# PC 14:0_17:0

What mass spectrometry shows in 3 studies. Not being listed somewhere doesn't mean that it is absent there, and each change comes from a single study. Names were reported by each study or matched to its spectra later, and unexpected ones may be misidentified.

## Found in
  tongue (Homo sapiens)	1 study
  liver (Mus musculus)	1 study
  blood plasma (Mus musculus)	1 study
  cultured cells (Mycoplasma mycoides)	1 study